CCDC43, Coiled-coil domain-containing protein 43, Gallus gallus

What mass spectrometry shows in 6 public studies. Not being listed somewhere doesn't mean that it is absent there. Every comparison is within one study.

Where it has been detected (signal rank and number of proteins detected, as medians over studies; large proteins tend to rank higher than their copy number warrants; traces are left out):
DT40 cells; #2400 of 5100 (2 studies, 2100 to 2700)
brain; #2900 of 6300 (1 study)
midbrain; #2800 of 5800 (1 study)
liver; #3600 of 5300 (1 study)

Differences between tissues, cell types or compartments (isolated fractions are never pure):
Gallus gallus embryo cells; migrasomes (collagen) vs cell body: 1.8× lower (n=3)
Gallus gallus embryo cells; migrasomes (trypsin) vs cell body: 2.1× lower (n=2)